PF3D7_1406300 (Glycerophosphodiester phosphodiesterase), Plasmodium falciparum

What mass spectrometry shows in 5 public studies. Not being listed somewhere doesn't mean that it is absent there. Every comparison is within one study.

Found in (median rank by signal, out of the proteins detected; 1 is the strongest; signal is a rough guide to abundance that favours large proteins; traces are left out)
  asexual blood stage (Plasmodium falciparum with Homo sapiens) | #1000 of 5900 (1 study)
  stage V gametocytes | #1300 of 2300 (1 study)
  cultured cells | #1800 of 3800 (2 studies, 1400 to 2300)
  cultured cells (Plasmodium falciparum with Homo sapiens) | #1700 of 2600 (1 study)